# VIT_16s0050g00610 60S ribosomal protein L36 in Vitis vinifera

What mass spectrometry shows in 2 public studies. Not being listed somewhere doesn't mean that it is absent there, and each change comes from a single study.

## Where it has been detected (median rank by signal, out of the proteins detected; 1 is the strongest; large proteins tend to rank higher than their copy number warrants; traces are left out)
* leaf petiole (Vitis vinifera with Grapevine red blotch virus)  no. 480 of 4000 (1 study)
* leaf petiole  no. 530 of 3900 (1 study)
* berry skin (Vitis vinifera with Vitis berlandieri with Vitis riparia)  no. 620 of 1000 (1 study)
* berry skin  no. 680 of 1000 (1 study)
* young leaf (Vitis vinifera with Grapevine red blotch virus)  no. 1400 of 2400 (1 study)
* leaf  no. 1500 of 2300 (1 study)
* young leaf  no. 1500 of 2400 (1 study)
* leaf (Vitis vinifera with Grapevine red blotch virus)  no. 2000 of 3000 (1 study)